**APR2 – 5'-adenylylsulfate reductase 2, chloroplastic, Arabidopsis thaliana**

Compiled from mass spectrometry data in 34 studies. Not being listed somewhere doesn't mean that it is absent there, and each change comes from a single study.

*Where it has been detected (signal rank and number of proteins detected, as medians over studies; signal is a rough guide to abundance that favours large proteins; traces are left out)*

- leaf; rank 1000 of 3000 (9 studies, middle half 750 to 1400)
- rosette; rank 1200 of 3100 (4 studies, 570 to 2400)
- seedling; rank 1600 of 5000 (8 studies, middle half 1200 to 1800)
- shoot; rank 1900 of 5200 (4 studies, 980 to 2700)
- whole plant; rank 1800 of 4600 (4 studies, 1300 to 2200)
- leaf epidermis (Arabidopsis thaliana with Fusarium graminearum); rank 2300 of 3600 (1 study)
- root; rank 3500 of 7100 (2 studies, 3200 to 3800)

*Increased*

- phosphite vs phosphate-starved — Arabidopsis thaliana suspension cell cultures — 3.1-fold (n=4)
- combined high light and chilling stress (72 h) vs control conditions, in Col-0 — rosette leaves of Arabidopsis thaliana Col-0 plants — 2.4-fold (n=3)
- 24 h white light vs 0 h (etiolated) — whole seedlings of Arabidopsis thaliana Col-0 grown 3 days in the dark — 4.1-fold (n=3)
- 48 h white light vs 0 h (etiolated) — whole seedlings of Arabidopsis thaliana Col-0 grown 3 days in the dark — 6.3-fold (n=3)
- 72 h white light vs 0 h (etiolated) — whole seedlings of Arabidopsis thaliana Col-0 grown 3 days in the dark — 8.6-fold (n=3)
- 96 h white light vs 0 h (etiolated) — whole seedlings of Arabidopsis thaliana Col-0 grown 3 days in the dark — 8.8-fold (n=3)
- proUBQ10::sfGFP-MfnG (OMY-producing) vs wild type — shoots of 14-day-old Arabidopsis thaliana seedlings grown on MS Gelzan plates — 3-fold (n=3)

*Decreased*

- phosphate vs phosphite — Arabidopsis thaliana suspension cell cultures — 2.1-fold (n=4)
- iron deficiency vs control — rosette leaves of hydroponically grown Arabidopsis thaliana Col-0 plants — 7.8-fold (n=4)
- simultaneous copper and iron deficiency vs control — rosette leaves of hydroponically grown Arabidopsis thaliana Col-0 plants — 7.6-fold (n=4)
- pNHP1 line vs wild type — leaves of 28-day-old Arabidopsis thaliana plants — 2.4-fold (n=3)
- pNHP2 line vs wild type — leaves of 28-day-old Arabidopsis thaliana plants — 2.9-fold (n=3)
- cycloheximide (24 h) vs no cycloheximide (24 h), wild type — 15-day-old Arabidopsis thaliana Col-0 seedlings grown on MS agar with 1% sucrose — 5.5-fold (n=5)
- carbon starvation vs control with carbon — Arabidopsis thaliana Col-0 plants — 110-fold (n=4)
- nitrogen starvation vs control with nitrogen — Arabidopsis thaliana Col-0 plants — 2-fold (n=4)
- carbon starvation vs control with carbon, in atg5 knockout — Arabidopsis thaliana plants — 21-fold (n=4)
- nitrogen starvation vs control with nitrogen, in atg5 knockout — Arabidopsis thaliana plants — 5.9-fold (n=4); this study has 4 more such comparisons

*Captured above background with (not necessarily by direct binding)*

- TurboID-ROP6 pull-down vs TurboID-YFP alone, both IAA-treated — streptavidin pull-downs from 7-day-old Arabidopsis thaliana seedlings expressing TurboID-Venus-ROP6 vs streptavidin pull-downs from 7-day-old Arabidopsis thaliana seedlings expressing TurboID-YFP — quantified only in ROP6 IAA (n=3)